== zmpB Zinc metalloprotease ZmpB, Burkholderia cenocepacia ==

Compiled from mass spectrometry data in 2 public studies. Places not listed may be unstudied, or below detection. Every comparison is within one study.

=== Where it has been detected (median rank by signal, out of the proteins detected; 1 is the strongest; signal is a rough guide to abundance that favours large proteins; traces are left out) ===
- cultured cells  #630 of 2200 (2 studies, 270 to 990)

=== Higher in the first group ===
- pglL complemented vs pglL deletion, in Burkholderia cenocepacia K56-2 whole cells grown in LB: 2× (n=5)

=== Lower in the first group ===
- pglL deletion vs wild type, in Burkholderia cenocepacia K56-2 whole cells grown in LB: 2.8× (n=5)
- OGC deletion vs wild type, in Burkholderia cenocepacia K56-2 whole cells grown in LB: 3.2× (n=5)
- pglL and OGC double deletion vs wild type, in Burkholderia cenocepacia K56-2 whole cells grown in LB: 2.1× (n=5)